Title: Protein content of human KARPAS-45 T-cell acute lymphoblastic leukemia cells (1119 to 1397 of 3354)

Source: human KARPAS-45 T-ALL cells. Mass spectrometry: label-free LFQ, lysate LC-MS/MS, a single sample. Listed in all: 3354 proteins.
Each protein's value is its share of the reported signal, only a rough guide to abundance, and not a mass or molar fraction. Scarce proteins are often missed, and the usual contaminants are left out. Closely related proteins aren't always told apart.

Gene	Protein id	Name	Abundance (ppm)
MRTO4	Q9UKD2	mRNA turnover protein 4 homolog	99
XPO7	Q9UIA9	Exportin-7	99
BCAS2	O75934	Pre-mRNA-splicing factor SPF27	99
ACSL3	O95573	Fatty acid CoA ligase Acsl3	98
PSMD9	O00233	26S proteasome non-ATPase regulatory subunit 9	98
GAR1	Q9NY12	H/ACA ribonucleoprotein complex subunit 1	98
H1-10	Q92522	Histone H1.10	98
GNAI3/GNAO1/GNAT1/…	P08754	Guanine nucleotide-binding protein G(i) subunit alpha-3	98
UQCRB	P14927	Cytochrome b-c1 complex subunit 7	98
GRSF1	Q12849	G-rich sequence factor 1	98
PBK	Q96KB5	Lymphokine-activated killer T-cell-originated protein kinase	98
JPT2	Q9H910	Jupiter microtubule associated homolog 2	97
SH3KBP1	Q96B97	SH3 domain-containing kinase-binding protein 1	97
PLRG1	O43660	Pleiotropic regulator 1	97
BCCIP	Q9P287	BRCA2 and CDKN1A-interacting protein	97
THOP1	P52888	Thimet oligopeptidase	97
AHSA1	O95433	Activator of 90 kDa heat shock protein ATPase homolog 1	97
POLD1	P28340	DNA polymerase delta catalytic subunit	97
PAPSS1	O43252	Bifunctional 3'-phosphoadenosine 5'-phosphosulfate synthase 1	97
GNAS	P63092	Guanine nucleotide-binding protein G(s) subunit alpha isoforms short	97
PRP4K	Q13523	Serine/threonine-protein kinase PRP4 homolog	96
PHPT1	Q9NRX4	14 kDa phosphohistidine phosphatase	95
LSM4	Q9Y4Z0	U6 snRNA-associated Sm-like protein LSm4	95
CPSF2	Q9P2I0	Cleavage and polyadenylation specificity factor subunit 2	95
NIPSNAP1	Q9BPW8	Protein NipSnap homolog 1	95
ZNF326	Q5BKZ1	DBIRD complex subunit ZNF326	95
PRPS1	P60891	Ribose-phosphate pyrophosphokinase 1	95
ABHD10	Q9NUJ1	Palmitoyl-protein thioesterase ABHD10, mitochondrial	95
IK	Q13123	Protein Red	94
NAT10	Q9H0A0	RNA cytidine acetyltransferase	94
LBR	Q14739	Delta(14)-sterol reductase LBR	94
TMED9	Q9BVK6	Transmembrane emp24 domain-containing protein 9	94
COPS2	P61201	COP9 signalosome complex subunit 2	94
SNX6/SNX32	Q9UNH7	Sorting nexin-6	94
MCTS1	Q9ULC4	Malignant T-cell-amplified sequence 1	94
MRPL12	P52815	Large ribosomal subunit protein bL12m	94
SDF2L1	Q9HCN8	Stromal cell-derived factor 2-like protein 1	94
LARP1/LARP1B	Q6PKG0	La-related protein 1	94
NLE1	Q9NVX2	Notchless protein homolog 1	94
ACADM	P11310	Medium-chain specific acyl-CoA dehydrogenase, mitochondrial	93
TPM4	P67936	Tropomyosin alpha-4 chain	93
RAB2A	P61019	Ras-related protein Rab-2A	93
PFDN1	O60925	Prefoldin subunit 1	93
PPP2R2A/PPP2R2C/PPP2R2B	P63151	Serine/threonine-protein phosphatase 2A 55 kDa regulatory subunit B alpha isoform	93
YTHDF2	Q9Y5A9	YTH domain-containing family protein 2	93
CORO7/PAM16	P57737	Coronin-7	93
SF3B4	Q15427	Splicing factor 3B subunit 4	93
CAPNS1/CAPNS2	P04632	Calpain small subunit 1	93
COX7A2	P14406	Cytochrome c oxidase subunit 7A2, mitochondrial	92
LSM8	O95777	U6 snRNA-associated Sm-like protein LSm8	92
SEC23B	Q15437	Protein transport protein Sec23B	92
SMARCD2	Q92925	SWI/SNF-related matrix-associated actin-dependent regulator of chromatin subfamily D member 2	92
TUBG1/TUBG2	P23258	Tubulin gamma-1 chain	92
DCTPP1	Q9H773	dCTP pyrophosphatase 1	92
BLVRA	P53004	Biliverdin reductase A	92
EEF1E1	O43324	Eukaryotic translation elongation factor 1 epsilon-1	92
COX6A1	P12074	Cytochrome c oxidase subunit 6A1, mitochondrial	92
SMARCB1	Q12824	SWI/SNF-related matrix-associated actin-dependent regulator of chromatin subfamily B member 1	91
ELAC2	Q9BQ52	Zinc phosphodiesterase ELAC protein 2	91
HMGN1	P05114	Non-histone chromosomal protein HMG-14	90
LUC7L3	O95232	Luc7-like protein 3	90
PPIF	P30405	Peptidyl-prolyl cis-trans isomerase F, mitochondrial	90
EIF4A2	Q14240	Eukaryotic initiation factor 4A-II	90
SEC63	Q9UGP8	Translocation protein SEC63 homolog	90
HMGN2/HMGN3	P05204	Non-histone chromosomal protein HMG-17	90
LSS	P48449	Lanosterol synthase	89
CLTA	P09496	Clathrin light chain A	89
ESYT1	Q9BSJ8	Extended synaptotagmin-1	89
COPG2/PIGB	Q9UBF2	Coatomer subunit gamma-2	89
PPP2R1B	P30154	Serine/threonine-protein phosphatase 2A 65 kDa regulatory subunit A beta isoform	89
DHFR/DHFR2	P00374	Dihydrofolate reductase	88
NOP2	P46087	28S rRNA (cytosine(4447)-C(5))-methyltransferase	88
UBE2V2	Q15819	Ubiquitin-conjugating enzyme E2 variant 2	88
ITPA	Q9BY32	Inosine triphosphate pyrophosphatase	88
GPX4	P36969	Phospholipid hydroperoxide glutathione peroxidase GPX4	88
ARPC3	O15145	Actin-related protein 2/3 complex subunit 3	88
DNAJB1	P25685	DnaJ homolog subfamily B member 1	87
GRAP2	O75791	GRB2-related adapter protein 2	87
GLS	O94925	Glutaminase kidney isoform, mitochondrial	87
SCCPDH	Q8NBX0	Saccharopine dehydrogenase-like oxidoreductase	87
PPP1CB	P62140	Serine/threonine-protein phosphatase PP1-beta catalytic subunit	87
RUNDC1	Q96C34	RUN domain-containing protein 1	87
PECAM1	P16284	Platelet endothelial cell adhesion molecule	87
SDHB	P21912	Succinate dehydrogenase [ubiquinone] iron-sulfur subunit, mitochondrial	87
MOV10	Q9HCE1	Helicase MOV-10	87
DDAH2	O95865	Putative hydrolase DDAH2	86
PSMB7	Q99436	Proteasome subunit beta type-7	86
PTP4A2	Q12974	Protein tyrosine phosphatase type IVA 2	86
SMS	P52788	Spermine synthase	86
UQCRH	P07919	Cytochrome b-c1 complex subunit 6, mitochondrial	86
ACSL4	O60488	Long-chain-fatty-acid--CoA ligase 4	85
TACC3	Q9Y6A5	Transforming acidic coiled-coil-containing protein 3	85
PLCG1	P19174	1-phosphatidylinositol 4,5-bisphosphate phosphodiesterase gamma-1	85
RPL28	P46779	Large ribosomal subunit protein eL28	85
CELF1	Q92879	CUGBP Elav-like family member 1	85
NUDCD1	Q96RS6	NudC domain-containing protein 1	84
GCDH	Q92947	Glutaryl-CoA dehydrogenase, mitochondrial	84
ATP6V1B2/ATP6V1B1	P21281	V-type proton ATPase subunit B, brain isoform	84
DPF2/DPF1/KAT6B	Q92785	Zinc finger protein ubi-d4	84
MAP2K1	Q02750	Dual specificity mitogen-activated protein kinase kinase 1	84
RANBP9	Q96S59	Ran-binding protein 9	84
NDUFA8	P51970	NADH dehydrogenase [ubiquinone] 1 alpha subcomplex subunit 8	83
UQCRFS1/UQCRFS1P1	P47985	Cytochrome b-c1 complex subunit Rieske, mitochondrial	83
MAPRE2	Q15555	Microtubule-associated protein RP/EB family member 2	83
RPRD1B	Q9NQG5	Regulation of nuclear pre-mRNA domain-containing protein 1B	83
FDFT1	P37268	Squalene synthase	83
CPT1A	P50416	Carnitine O-palmitoyltransferase 1, liver isoform	83
IARS2	Q9NSE4	Isoleucine--tRNA ligase, mitochondrial	83
STT3A	P46977	Dolichyl-diphosphooligosaccharide--protein glycosyltransferase subunit STT3A	83
RPL39P5/RPL39	Q59GN2	Putative ribosomal protein eL39-like 5	83
DHPS	P49366	Deoxyhypusine synthase	82
BTF3L4	Q96K17	Transcription factor BTF3 homolog 4	82
SUPT6H	Q7KZ85	Transcription elongation factor SPT6	82
FTO	Q9C0B1	Alpha-ketoglutarate-dependent dioxygenase FTO	82
LETM1	O95202	Mitochondrial proton/calcium exchanger protein	82
ECI2	O75521	Enoyl-CoA delta isomerase 2	81
IPO4	Q8TEX9	Importin-4	81
USP10	Q14694	Ubiquitin carboxyl-terminal hydrolase 10	81
ADD1	P35611	Alpha-adducin	80
GTF2F2	P13984	General transcription factor IIF subunit 2	80
USP9X/USP9Y	Q93008	Ubiquitin carboxyl-terminal hydrolase 9X	80
NDUFV1	P49821	NADH dehydrogenase [ubiquinone] flavoprotein 1, mitochondrial	80
TICAM2/TMED7	Q86XR7	TIR domain-containing adapter molecule 2	80
LSM14A	Q8ND56	Protein LSM14 homolog A	79
YLPM1	P49750	YLP motif-containing protein 1	79
PLPBP	O94903	Pyridoxal phosphate homeostasis protein	79
WDR12	Q9GZL7	Ribosome biogenesis protein WDR12	79
PPIE	Q9UNP9	Peptidyl-prolyl cis-trans isomerase E	79
SRRM1	Q8IYB3	Serine/arginine repetitive matrix protein 1	79
CLINT1	Q14677	Clathrin interactor 1	79
ATP1B3	P54709	Sodium/potassium-transporting ATPase subunit beta-3	79
NDUFS3	O75489	NADH dehydrogenase [ubiquinone] iron-sulfur protein 3, mitochondrial	79
TCOF1	Q13428	Treacle protein	79
SART1	O43290	U4/U6.U5 tri-snRNP-associated protein 1	79
LSM6	P62312	U6 snRNA-associated Sm-like protein LSm6	79
RO60	P10155	RNA-binding protein RO60	78
ARF4	P18085	ADP-ribosylation factor 4	78
ETFA	P13804	Electron transfer flavoprotein subunit alpha, mitochondrial	78
PLS1	Q14651	Plastin-1	78
HDGFL2	Q7Z4V5	Hepatoma-derived growth factor-related protein 2	78
TPX2	Q9ULW0	Targeting protein for Xklp2	78
HBS1L	Q9Y450	HBS1-like protein	78
TBCD	Q9BTW9	Tubulin-specific chaperone D	78
HDHD2	Q9H0R4	Haloacid dehalogenase-like hydrolase domain-containing protein 2	78
RNF20	Q5VTR2	E3 ubiquitin-protein ligase BRE1A	78
UBE2T	Q9NPD8	Ubiquitin-conjugating enzyme E2 T	78
PTPN11	Q06124	Tyrosine-protein phosphatase non-receptor type 11	78
USP39	Q53GS9	Ubiquitin carboxyl-terminal hydrolase 39	78
UBA3	Q8TBC4	NEDD8-activating enzyme E1 catalytic subunit	78
KIFC1	Q9BW19	Kinesin-like protein KIFC1	77
NOLC1	Q14978	Nucleolar and coiled-body phosphoprotein 1	77
PCNP	Q8WW12	PEST proteolytic signal-containing nuclear protein	77
PRKACB	P22694	cAMP-dependent protein kinase catalytic subunit beta	77
PPM1H	Q9ULR3	Protein phosphatase 1H	77
CD47	Q08722	Leukocyte surface antigen CD47	77
SEH1L	Q96EE3	Nucleoporin SEH1	77
ZFR	Q96KR1	Zinc finger RNA-binding protein	77
TSNAX	Q99598	Translin-associated protein X	77
ATP5MG	O75964	ATP synthase F(0) complex subunit g, mitochondrial	77
NDUFB10	O96000	NADH dehydrogenase [ubiquinone] 1 beta subcomplex subunit 10	76
UBQLN4	Q9NRR5	Ubiquilin-4	76
AP1B1	Q10567	AP-1 complex subunit beta-1	76
AP2A1	O95782	AP-2 complex subunit alpha-1	76
BID	P55957	BH3-interacting domain death agonist	76
GLYR1	Q49A26	Cytokine-like nuclear factor N-PAC	76
SCAMP3	O14828	Secretory carrier-associated membrane protein 3	76
PQBP1	O60828	Polyglutamine-binding protein 1	76
ABCF2	Q9UG63	ATP-binding cassette sub-family F member 2	75
OAT	P04181	Ornithine aminotransferase, mitochondrial	75
BPNT1	O95861	3'(2'),5'-bisphosphate nucleotidase 1	75
PPID	Q08752	Peptidyl-prolyl cis-trans isomerase D	75
CDC40	O60508	Pre-mRNA-processing factor 17	75
MAP1A	P78559	Microtubule-associated protein 1A	75
PPP6R1	Q9UPN7	Serine/threonine-protein phosphatase 6 regulatory subunit 1	75
PRPSAP2	O60256	Phosphoribosyl pyrophosphate synthase-associated protein 2	75
MZB1	Q8WU39	Marginal zone B- and B1-cell-specific protein	75
CLPP	Q16740	ATP-dependent Clp protease proteolytic subunit, mitochondrial	75
WRNIP1	Q96S55	ATPase WRNIP1	75
ADI1	Q9BV57	Acireductone dioxygenase	75
DIABLO	Q9NR28	Diablo IAP-binding mitochondrial protein	74
NHP2	Q9NX24	H/ACA ribonucleoprotein complex subunit 2	74
MTA1	Q13330	Metastasis-associated protein MTA1	74
PSMB6	P28072	Proteasome subunit beta type-6	74
PTPN1	P18031	Tyrosine-protein phosphatase non-receptor type 1	74
DEF6	Q9H4E7	Differentially expressed in FDCP 6 homolog	74
RAD50	Q92878	DNA repair protein RAD50	74
SMNDC1	O75940	Survival of motor neuron-related-splicing factor 30	74
LEF1/TCF7L2	Q9UJU2	Lymphoid enhancer-binding factor 1	74
MAPK14	Q16539	Mitogen-activated protein kinase 14	73
EIF2B3	Q9NR50	Translation initiation factor eIF2B subunit gamma	73
MFAP1	P55081	Microfibrillar-associated protein 1	73
FKBP2	P26885	Peptidyl-prolyl cis-trans isomerase FKBP2	73
OPA1	O60313	Dynamin-like GTPase OPA1, mitochondrial	73
TCF12/TCF4	Q99081	Transcription factor 12	73
NUP98	P52948	Nuclear pore complex protein Nup98-Nup96	73
PPP1R8	Q12972	Nuclear inhibitor of protein phosphatase 1	73
CZIB	Q9NWV4	CXXC motif containing zinc binding protein	72
B2M	P61769	Beta-2-microglobulin	72
UFC1	Q9Y3C8	Ubiquitin-fold modifier-conjugating enzyme 1	72
KYAT3	Q6YP21	Kynurenine--oxoglutarate transaminase 3	72
FANCI	Q9NVI1	Fanconi anemia group I protein	72
TFG	Q92734	Protein TFG	72
PDE12	Q6L8Q7	2',5'-phosphodiesterase 12	72
ESYT2	A0FGR8	Extended synaptotagmin-2	71
POLDIP3	Q9BY77	Polymerase delta-interacting protein 3	71
EPB41	P11171	Protein 4.1	71
GORASP2	Q9H8Y8	Golgi reassembly-stacking protein 2	71
ATP5MK	Q96IX5	ATP synthase F(0) complex subunit k, mitochondrial	71
DFFA	O00273	DNA fragmentation factor subunit alpha	71
SUMO1	P63165	Small ubiquitin-related modifier 1	71
PML	P29590	Protein PML	71
RBM10	P98175	RNA-binding protein 10	71
M6PR	P20645	Cation-dependent mannose-6-phosphate receptor	71
LAMP2	P13473	Lysosome-associated membrane glycoprotein 2	71
IDH1	O75874	Isocitrate dehydrogenase [NADP] cytoplasmic	70
HOMER3	Q9NSC5	Homer protein homolog 3	70
ASRGL1	Q7L266	Isoaspartyl peptidase/L-asparaginase	70
MLEC	Q14165	Malectin	70
SRSF10/SRSF12	O75494	Serine/arginine-rich splicing factor 10	70
CASP2	P42575	Caspase-2	70
MYDGF	Q969H8	Myeloid-derived growth factor	70
GNPDA1	P46926	Glucosamine-6-phosphate deaminase 1	70
NAA50	Q9GZZ1	N-alpha-acetyltransferase 50	70
TFAM	Q00059	Transcription factor A, mitochondrial	70
ACOT13	Q9NPJ3	Acyl-coenzyme A thioesterase 13	70
PMPCA	Q10713	Mitochondrial-processing peptidase subunit alpha	70
CD81	P60033	CD81 antigen	70
SEC22B	O75396	Vesicle-trafficking protein SEC22b	70
NUP153	P49790	Nuclear pore complex protein Nup153	69
TXLNA	P40222	Alpha-taxilin	69
NMT1	P30419	Glycylpeptide N-tetradecanoyltransferase 1	69
SNX2	O60749	Sorting nexin-2	69
SAMM50	Q9Y512	Sorting and assembly machinery component 50 homolog	69
ACOT1/ACOT2	Q86TX2	Acyl-coenzyme A thioesterase 1	69
NAE1	Q13564	NEDD8-activating enzyme E1 regulatory subunit	69
SMARCD1	Q96GM5	SWI/SNF-related matrix-associated actin-dependent regulator of chromatin subfamily D member 1	69
ADNP	Q9H2P0	Activity-dependent neuroprotector homeobox protein	69
CDK11A/CDK11B	Q9UQ88	Cyclin-dependent kinase 11A	69
PSMG1	O95456	Proteasome assembly chaperone 1	69
UBXN1	Q04323	UBX domain-containing protein 1	69
CIAO1	O76071	Probable cytosolic iron-sulfur protein assembly protein CIAO1	69
POR	P16435	NADPH--cytochrome P450 reductase	68
UBLCP1	Q8WVY7	Ubiquitin-like domain-containing CTD phosphatase 1	68
PSMB9	P28065	Proteasome subunit beta type-9	68
UBE2O	Q9C0C9	(E3-independent) E2 ubiquitin-conjugating enzyme	68
AP1G1	O43747	AP-1 complex subunit gamma-1	68
KIF2A/KIF2B	O00139	Kinesin-like protein KIF2A	68
CSTF1	Q05048	Cleavage stimulation factor subunit 1	68
GALNT2	Q10471	Polypeptide N-acetylgalactosaminyltransferase 2	68
LSM3	P62310	U6 snRNA-associated Sm-like protein LSm3	68
NDRG3	Q9UGV2	Protein NDRG3	68
LIMA1	Q9UHB6	LIM domain and actin-binding protein 1	68
RANBP3	Q9H6Z4	Ran-binding protein 3	67
IRF2BP2	Q7Z5L9	Interferon regulatory factor 2-binding protein 2	67
RHOG	P84095	Rho-related GTP-binding protein RhoG	67
RTF1	Q92541	RNA polymerase-associated protein RTF1 homolog	67
SNW1	Q13573	SNW domain-containing protein 1	67
VPS29	Q9UBQ0	Vacuolar protein sorting-associated protein 29	67
FADS2	O95864	Acyl-CoA 6-desaturase	67
COQ6	Q9Y2Z9	Ubiquinone biosynthesis monooxygenase COQ6, mitochondrial	67
PTPRS/PTPRD	Q13332	Receptor-type tyrosine-protein phosphatase S	67
ILKAP	Q9H0C8	Integrin-linked kinase-associated serine/threonine phosphatase 2C	67
TIPRL	O75663	TIP41-like protein	67
CARS1	P49589	Cysteine--tRNA ligase, cytoplasmic	67
ITGB1	P05556	Integrin beta-1	67
GPS1	Q13098	COP9 signalosome complex subunit 1	67
PPP3CA	Q08209	Protein phosphatase 3 catalytic subunit alpha	66
CSTF2T	Q9H0L4	Cleavage stimulation factor subunit 2 tau variant	66
ATP2B4	P23634	Plasma membrane calcium-transporting ATPase 4	66
TIMM13	Q9Y5L4	Mitochondrial import inner membrane translocase subunit Tim13	66
ARFGAP3	Q9NP61	ADP-ribosylation factor GTPase-activating protein 3	66
POLD2	P49005	DNA polymerase delta subunit 2	66
PPAT	Q06203	Amidophosphoribosyltransferase	66
PITHD1	Q9GZP4	PITH domain-containing protein 1	66
PPP4R2	Q9NY27	Serine/threonine-protein phosphatase 4 regulatory subunit 2	66
PTK7	Q13308	Inactive tyrosine-protein kinase 7	66
FAF1	Q9UNN5	FAS-associated factor 1	66
GAMT	Q14353	Guanidinoacetate N-methyltransferase	66
ASF1B	Q9NVP2	Histone chaperone ASF1B	66